**Mus musculus Bmp4 – Bone morphogenetic protein 4**

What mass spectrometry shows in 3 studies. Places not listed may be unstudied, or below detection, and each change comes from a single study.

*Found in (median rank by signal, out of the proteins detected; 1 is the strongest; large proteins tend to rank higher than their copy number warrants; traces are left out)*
  lung fibroblasts | no. 4700 of 7100 (1 study)

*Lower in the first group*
  BB94 vs DMSO — conditioned medium of cultured pancreatic cancer cells derived from KPCP mouse tumors — 1.5-fold (n=3)

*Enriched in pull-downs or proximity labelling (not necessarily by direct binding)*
  LysoTag lysosome IP vs mock IP, wild-type VPS35 — anti-HA pull-downs from immortalized mouse embryonic fibroblasts — quantified only in WT lysosome IP (n=6)
  LysoTag lysosome IP vs mock IP, VPS35 D620N — anti-HA pull-downs from immortalized mouse embryonic fibroblasts — quantified only in D620N lysosome IP (n=6)